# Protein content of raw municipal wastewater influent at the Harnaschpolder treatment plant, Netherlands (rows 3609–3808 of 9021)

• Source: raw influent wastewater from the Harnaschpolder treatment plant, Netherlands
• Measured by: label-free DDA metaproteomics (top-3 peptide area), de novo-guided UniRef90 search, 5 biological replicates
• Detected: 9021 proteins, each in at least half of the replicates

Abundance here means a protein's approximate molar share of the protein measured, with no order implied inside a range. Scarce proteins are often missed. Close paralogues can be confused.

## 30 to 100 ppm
• A0A0D3G669 Bifunctional inhibitor/plant lipid transfer protein/seed storage helical domain-containing protein from Oryza barthii
• A0A0Q7MXW0 SecA family profile domain-containing protein
• A0A1C5M319 Trifunctional nucleotide phosphoesterase protein YfkN
• A0A1D9CZX7 Polyribonucleotide nucleotidyltransferase
• A0A1G8PSV0 Pyruvate:ferredoxin oxidoreductase
• A0A1I5FPM8 Flagellin
• A0A1L8P4E2 Small ribosomal subunit protein uS10
• A0A1Y4RQG0 SLH domain-containing protein
• A0A255RII9 Large ribosomal subunit protein bL12
• A0A258NDC1 Porin
• A0A264YB53 Fructose-1 6-bisphosphate aldolase class II
• A0A353RES2 Formate--tetrahydrofolate ligase
• A0A373KBW1 Phosphoenolpyruvate carboxykinase (ATP)
• A0A3A8FR84 NADH-quinone oxidoreductase
• A0A3D2ACP8 Pyruvate:ferredoxin (Flavodoxin) oxidoreductase
• A0A3D3MR93 Tagaturonate reductase
• A0A3E5DRS1 Tetratricopeptide repeat protein
• A0A415ISA0 AraC family transcriptional regulator
• A0A494TB89 Short-chain dehydrogenase/reductase
• A0A494TFY5 Phospho-2-dehydro-3-deoxyheptonate aldolase
• A0A5C8C2K8 Trimeric autotransporter adhesin YadA-like C-terminal membrane anchor domain-containing protein
• A0A6I1SZF5 TonB-dependent receptor
• A0A7L8V3M4 Elongation factor Ts
• A0A7U6KKN7 polyribonucleotide nucleotidyltransferase
• A0A7Y5J485 Large ribosomal subunit protein bL12
• A0A8C2NIX5 L-type lectin-like domain-containing protein from Capra hircus
• A0A8C2NJT2 L-type lectin-like domain-containing protein from Capra hircus
• A0A927YSW0 Acetyl-CoA acetyltransferase
• A0A939ZFY3 Glyceraldehyde-3-phosphate dehydrogenase
• A0A947A431 methylmalonyl-CoA mutase
• A0A9D9RR09 ABC transporter substrate-binding protein
• A0A9E0GPA8 Class II SORL domain-containing protein
• A0A9E3KFW7 Chaperonin GroEL
• A6STV3 Alkyl hydroperoxide reductase C
• AACT_0601 PQQ-dependent dehydrogenase methanol/ethanol family from Arcobacter acticola
• aceF Pyruvate dehydrogenase multienzyme complex E2 component dihydrolipoyl transacetylase from Arcobacter suis
• ackA Acetate kinase from Trichococcus ilyis
• B5G17_15590 Tetratricopeptide repeat protein from Bacteroides uniformis
• C6P61_00780 Porin from Malikia spinosa
• C8P67_10995 TonB-linked SusC/RagA family outer membrane protein from Flavobacterium aquicola
• CCS Capsanthin/capsorubin synthase, chromoplastic from Capsicum annuum
• CE91St7_14440 Cell surface protein from Phocaeicola dorei
• CJ668_01870 C4-dicarboxylate ABC transporter from Aliarcobacter cryaerophilus
• CJ668_06290 Major outer membrane protein from Aliarcobacter cryaerophilus
• CJ669_00550 Phospho-2-dehydro-3-deoxyheptonate aldolase from Aliarcobacter cryaerophilus
• CJ670_03405 Chemotaxis protein from Aliarcobacter cryaerophilus
• CR201_G0037690 NPC intracellular cholesterol transporter 2 from Pongo abelii
• CRU90_00610 PQQ-dependent dehydrogenase methanol/ethanol family from Arcobacter cloacae
• CRV04_08790 succinate dehydrogenase from Candidatus Marinarcus aquaticus
• cysK Cysteine synthase from Candidatus Flavonifractor merdipullorum
• DW105_23280 Peptidyl-prolyl cis-trans isomerase from Phocaeicola vulgatus
• DWW04_03725 Cell surface protein from Phocaeicola dorei
• E5VAL3 AraC family transcription regulator
• EUBHAL_00087 Formate C-acetyltransferase from Anaerobutyricum hallii
• F2Y61_08575 Cell surface protein from Phocaeicola dorei
• F7D20_03355 branched-chain-amino-acid transaminase from Segatella copri
• F7D42_03175 Hemin receptor from Segatella copri
• F7D42_09665 TonB-dependent receptor from Segatella copri
• F7D42_10705 Ig-like domain-containing protein from Segatella copri
• F7D73_14115 Beta-galactosidase from Segatella copri
• FAEPRAA2165_01342 Microbial anti-inflammatory molecule from Faecalibacterium duncaniae
• fklB Peptidyl-prolyl cis-trans isomerase from Phocaeicola vulgatus
• ftsH2 ATP-dependent zinc metalloprotease FtsH from Arcobacter acticola
• fucA L-fuculose phosphate aldolase from Blautia wexlerae
• fucI L-fucose isomerase from Blautia obeum
• G3MZK7 Troponin C skeletal muscle
• gap Glyceraldehyde-3-phosphate dehydrogenase from Megasphaera micronuciformis
• gdhA Glutamate dehydrogenase from Anaerobutyricum hallii
• gdhA Glutamate dehydrogenase from Trichococcus flocculiformis
• glnA Glutamine synthetase from Halarcobacter anaerophilus
• groEL Chaperonin GroEL from Acetobacteroides hydrogenigenes
• groL Chaperonin GroEL from Vandammella animalimorsus
• GSF12_04340 Outer membrane protein G1b from Faucicola osloensis
• gyrB DNA gyrase subunit B from Aeromonas veronii
• gyrB DNA gyrase subunit B from Tolumonas auensis
• gyrB DNA gyrase subunit B from Halopseudomonas pachastrellae
• H9777_03640 Tetratricopeptide repeat protein from Candidatus Phocaeicola faecigallinarum
• H9Q76_03335 Carbohydrate ABC transporter substrate-binding protein from Wujia chipingensis
• hcp Hydroxylamine reductase from Arcobacter ellisii
• HMPREF1064_02458 DUF3869 domain-containing protein from Phocaeicola dorei
• HMPREF1065_02575 DUF4988 domain-containing protein from Phocaeicola dorei
• HOO34_10190 Phospho-2-dehydro-3-deoxyheptonate aldolase from Aliarcobacter cryaerophilus
• ilvC Ketol-acid reductoisomerase (NADP(+)) from Roseburia hominis
• ilvD Dihydroxy-acid dehydratase from Arcobacter sp. AZ-2023
• JEQ12_008705 Kinesin-like protein from Ovis aries
• JK634_13940 Flagellin from Clostridium paridis
• KAM343_09410 Phosphate-binding protein from Aeromonas caviae
• KHW66_07705 Uncharacterized protein from Faecalibacterium prausnitzii
• LAMP1 Lysosome-associated membrane glycoprotein 1 from Homo sapiens
• LHK_01898 Endoribonuclease L-PSP putative from Laribacter hongkongensis
• LMAN2 Vesicular integral-membrane protein VIP36 from Homo sapiens
• LRG1 Leucine-rich alpha-2-glycoprotein from Homo sapiens
• M1B79_10700 Tetratricopeptide repeat protein from Bacteroides muris
• MDH1 Malate dehydrogenase, cytoplasmic from Homo sapiens
• NCTC10588_03819 Retaining alpha-galactosidase from Elizabethkingia anophelis
• NPC2 NPC intracellular cholesterol transporter 2 from Gorilla gorilla
• NPC2 NPC intracellular cholesterol transporter 2 from Pan troglodytes
• NPC2 NPC intracellular cholesterol transporter 2 from Homo sapiens
• nuoG NADH-quinone oxidoreductase from Acinetobacter johnsonii
• ompF Outer membrane protein F from Escherichia coli
• oprI OprI protein from Pseudomonas fluorescens
• P04464 Calmodulin from Triticum aestivum
• p8 Alginate granule-binding protein from Sphingomonas sp. A1
• pckA Phosphoenolpyruvate carboxykinase (ATP) from Wujia chipingensis
• pnp Polyribonucleotide nucleotidyltransferase from Psychrobacter arcticus
• ppsA Phosphoenolpyruvate synthase from Diaphorobacter ruginosibacter
• PS880_03445 Major outer membrane lipoprotein from Pseudomonas fluorescens
• Q6ZW64 cDNA FLJ41552 fis clone COLON2004478 highly similar to Protein Tro alpha1 H myeloma from Homo sapiens
• Q9XHP1 2S seed storage protein 1 from Sesamum indicum
• R6YPL0 Fumarate reductase iron-sulfur protein
• R7MFC4 Rubrerythrin
• RHOM_00665 Flagellin from Roseburia hominis
• RJG51_05935 Phospho-2-dehydro-3-deoxyheptonate aldolase from Arcobacter sp. AZ-2023
• RJG54_10460 Phospho-2-dehydro-3-deoxyheptonate aldolase from Arcobacter sp. AZ-2023
• RJG58_00830 Phospho-2-dehydro-3-deoxyheptonate aldolase from Arcobacter sp. AZ-2023
• RJG58_02185 SDR family oxidoreductase from Arcobacter sp. AZ-2023
• RMQ66_06590 SDR family oxidoreductase from Arcobacter sp. AZ-2023
• rplB Large ribosomal subunit protein uL2 from Azotobacter vinelandii
• rplE Large ribosomal subunit protein uL5 from Brachymonas denitrificans
• rplL Large ribosomal subunit protein bL12 from Rhodoferax antarcticus
• rplP Large ribosomal subunit protein uL16 from Elizabethkingia meningoseptica
• rplU Large ribosomal subunit protein bL21 from Trichococcus ilyis
• rplY Large ribosomal subunit protein bL25 from Arcobacter ellisii
• rpoC DNA-directed RNA polymerase subunit beta' from Chryseobacterium koreense
• rpsC Small ribosomal subunit protein uS3 from Delftia acidovorans
• rpsG Small ribosomal subunit protein uS7 from Aeromonas veronii
• rpsI Small ribosomal subunit protein uS9 from Aeromonas hydrophila
• RU08_10600 Lipoprotein from Pseudomonas fulva
• SAMN02745977_02180 LysM domain-containing protein from Brachymonas denitrificans
• SAMN04489868_10412 Carbohydrate ABC transporter ATP-binding protein CUT1 family from Pisciglobus halotolerans
• SAMN05216375_101137 Solute-binding protein family 5 domain-containing protein from Trichococcus ilyis
• SAMN05216537_103139 Flagellin from Lachnospira multipara
• SAMN05421875_106130 Outer membrane protein (Porin) from Acidovorax soli
• SAMN05444148_2502 Isocitrase from Winogradskyella jejuensis
• SAMN05444405_103204 Transcriptional regulator AraC family from Bacteroides luti
• tal Transaldolase from Bifidobacterium adolescentis
• TCEL_01566 Pyruvate:ferredoxin oxidoreductase from Thermobrachium celere
• thrS Threonine--tRNA ligase from Segatella copri
• tolQ_1 Colicin uptake protein TolQ from Kaistella antarctica
• tpiA Triosephosphate isomerase from Bacteroides graminisolvens
• U2CH25 Periplasmic binding protein domain-containing protein
• UniRef100_UPI00047B2BD4 50S ribosomal protein L27
• UniRef100_UPI000651837D phosphate ABC transporter substrate-binding protein PstS family protein
• UniRef100_UPI00082FF312 major outer membrane protein
• UniRef100_UPI0008306283 3-deoxy-7-phosphoheptulonate synthase class II
• UniRef100_UPI00112F0ACA 3-deoxy-7-phosphoheptulonate synthase class II
• UniRef100_UPI00112F195D SDR family oxidoreductase
• UniRef100_UPI00112F22B3 DctP family TRAP transporter solute-binding subunit
• UniRef100_UPI00112F471A SDR family oxidoreductase
• UniRef100_UPI00189C4A09 hypothetical protein
• UniRef100_UPI001B342BBB phosphate ABC transporter substrate-binding protein PstS family protein
• UniRef100_UPI001F242EAE hypothetical protein
• UniRef100_UPI0021B221AA DctP family TRAP transporter solute-binding subunit
• UniRef100_UPI0021B29332 major outer membrane protein
• UniRef100_UPI0021B39F57 SDR family oxidoreductase
• UniRef100_UPI0021B3ED8C 3-deoxy-7-phosphoheptulonate synthase class II
• UniRef100_UPI0021B43892 3-deoxy-7-phosphoheptulonate synthase class II
• UniRef100_UPI0021B53E3E 3-deoxy-7-phosphoheptulonate synthase class II
• UniRef100_UPI0021B54830 DctP family TRAP transporter solute-binding subunit
• UniRef100_UPI0021B558AC DctP family TRAP transporter solute-binding subunit
• UniRef100_UPI0021B5A63C 3-deoxy-7-phosphoheptulonate synthase class II
• UniRef100_UPI0021B6D6D0 major outer membrane protein
• UniRef100_UPI002649FB69 phosphate ABC transporter substrate-binding protein PstS family protein
• UniRef90_UPI0001E243C6 Humanized recombinant FAB fragment FAB 2021 of a murine antibody heavy chain
• UniRef90_UPI00020E408A lysosome-associated membrane glycoprotein 1 isoform X2
• UniRef90_UPI00082FF312 major outer membrane protein
• UniRef90_UPI00083691EE ketol-acid reductoisomerase
• UniRef90_UPI000D046254 helix-turn-helix domain-containing protein
• UniRef90_UPI0010F6CDAB phasin family protein
• UniRef90_UPI0013D19D5D Lpp/OprI family alanine-zipper lipoprotein
• UniRef90_UPI0015D21FC3 NADH-quinone oxidoreductase subunit NuoG
• UniRef90_UPI0017FE3988 branched-chain amino acid ABC transporter substrate-binding protein
• UniRef90_UPI001918F3DE YadA-like family protein
• UniRef90_UPI00191B3D18 30S ribosomal protein S8
• UniRef90_UPI001AB03A3F cytochrome D1 domain-containing protein
• UniRef90_UPI001BAD88B3 chaperonin GroEL
• UniRef90_UPI001BCC3288 VCBS domain-containing protein
• UniRef90_UPI001C0FE867 flagellin
• UniRef90_UPI001F29A99D superoxide dismutase
• UniRef90_UPI001FAE9987 xylose isomerase
• UniRef90_UPI00209EEDB1 trimeric porin PorB
• UniRef90_UPI0020C60804 chemotaxis protein CheA
• UniRef90_UPI0020C7036A OmpA family protein
• UniRef90_UPI0021B19AAE flagellar hook-basal body complex protein
• UniRef90_UPI0021B29332 major outer membrane protein
• UniRef90_UPI0021B6D6D0 major outer membrane protein
• UniRef90_UPI0021F6AB0B acyl-CoA dehydrogenase family protein
• UniRef90_UPI0021FAABCC flagellin
• UniRef90_UPI002578C13D YadA-like family protein
• UniRef90_UPI0025A4AB93 helix-turn-helix domain-containing protein
• UniRef90_UPI0025BE23BF porin
• UniRef90_UPI0025EEC9AC tetratricopeptide repeat protein
• UniRef90_UPI0025FE3CCE S-layer homology domain-containing protein
• UniRef90_UPI00266B7630 S-layer homology domain-containing protein
• UniRef90_UPI00280C2900 PL29 family lyase N-terminal domain-containing protein
• UniRef90_UPI002842A052 type I glyceraldehyde-3-phosphate dehydrogenase
• UniRef90_UPI002ED26A0B glyceraldehyde 3-phosphate dehydrogenase NAD-binding domain-containing protein
• UniRef90_UPI002FC6B24E pyruvate:ferredoxin (flavodoxin) oxidoreductase
• xylA Xylose isomerase from Allotamlana fucoidanivorans
• yfkN_3 Trifunctional nucleotide phosphoesterase protein YfkN from Faecalibacterium prausnitzii